VIT_02s0025g00640 (Reticulon-like protein), Vitis vinifera

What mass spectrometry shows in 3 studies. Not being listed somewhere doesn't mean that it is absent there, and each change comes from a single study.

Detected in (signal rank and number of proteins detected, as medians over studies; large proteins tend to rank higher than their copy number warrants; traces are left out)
* berry skin | #290 of 1000 (1 study)
* berry skin (Vitis vinifera with Vitis labrusca) | #340 of 820 (1 study)
* leaf petiole (Vitis vinifera with Grapevine red blotch virus) | #760 of 4000 (1 study)
* leaf petiole | #820 of 3900 (1 study)
* berry skin (Vitis vinifera with Vitis berlandieri with Vitis riparia) | #470 of 1000 (1 study)
* berry mesocarp | #640 of 1400 (1 study)

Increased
* post-veraison vs pre-veraison — berry mesocarp of Niagara Rosada grapevine — 1.8× (n=3)